# yccJ – Uncharacterized protein YccJ in Escherichia coli

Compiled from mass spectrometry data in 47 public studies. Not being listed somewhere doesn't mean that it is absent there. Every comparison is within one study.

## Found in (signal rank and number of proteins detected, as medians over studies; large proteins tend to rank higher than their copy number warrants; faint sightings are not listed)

• cultured cells (Escherichia coli with Eggerthella lenta) | no. 160 of 1300 (1 study)
• cultured cells (Escherichia coli with Escherichia phage hildybeyeler) | no. 330 of 2400 (1 study)
• biofilm | no. 420 of 2100 (2 studies, 310 to 520)
• adhered cells | no. 300 of 1000 (1 study)
• cultured cells | no. 530 of 1800 (39 studies, middle half 370 to 930)
• cultured cells (Escherichia coli with Piromyces finnis) | no. 1000 of 1600 (1 study)

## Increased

• early stationary phase vs exponential phase, in Escherichia coli K-12 DH5α cells grown in M9LB medium: 1.9x (n=3)
• argR deletion vs wild type, both in glucose plus L-arginine, in Escherichia coli BW25113 cells grown in M9 minimal medium: 1.5x (n=3)
• 0.05 mM IPTG vs no IPTG, phaB plasmid, in engineered E. coli strain MX203 cultures: 1.9x (n=3)
• 0.5 mM IPTG vs no IPTG, phaB plasmid, in engineered E. coli strain MX203 cultures: 1.6x (n=3)

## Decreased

• TMN vs water control, in biofilms of Escherichia coli strain Ec223: 2.5x (n=4)
• dnaKJ deletion vs wild type, in Escherichia coli MG1655 cells grown in LB: 4.1x (n=2)
• dnaKJ and lon deletion vs wild type, in Escherichia coli MG1655 cells grown in LB: 2.9x (n=2)
• CP4-57 prophage deletion vs wild type, mid-log in LB, in Escherichia coli BW25113 cultures: 1.8x (n=3)
• ssrA deletion vs wild type, mid-log in LB, in Escherichia coli BW25113 cultures: 1.7x (n=3)
• CP4-57 prophage deletion vs wild type, both with pMW118 vector, in Escherichia coli BW25113 cultures carrying the pMW118 vector: 1.6x (n=3)
• 90 min outgrowth vs stationary phase (0 min), in Escherichia coli K-12 cells growing in LB: 14x (n=2)
• hfq deletion vs wild type, in Escherichia coli K-12 MG1655 cells grown in Gutnick minimal medium and nitrogen-starved for 24 h: 3.7x (n=3)
• 2,2'-dipyridyl (iron chelation) vs no chelator, in tusA deletion, in Escherichia coli BW25113 cells grown anaerobically in LB with nitrate: 1.5x (n=3)
• 0.95 mM glyphosate from start (chronic) vs vehicle control, in Escherichia coli K-12 MG1655 cultures in minimal medium: 2.1x (n=3)
• evolved K4Me1 vs K4e parental strain, during mevalonate production, in engineered formatotrophic Escherichia coli K4 strains carrying the mevalonate pathway plasmid: 4x (n=4)
• evolved K4Me2 vs K4e parental strain, during mevalonate production, in engineered formatotrophic Escherichia coli K4 strains carrying the mevalonate pathway plasmid: 6.8x (n=4)
• glucose plus casamino acids vs glucose only, wild type, in Escherichia coli BW25113 cells grown in M9 minimal medium: 1.8x (n=3)
• glucose plus casamino acids vs glucose only, strain LY177, in Escherichia coli cells grown in M9 minimal medium: 2.6x (n=3)

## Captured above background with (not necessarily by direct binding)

• DXPS-ABP 1 adduct pull-down vs biotin control, in pull-downs from Escherichia coli MG1655 lysate with immobilized DXPS-ABP 1 adducts: quantified only in DXPS bait (n=3, technical repeats)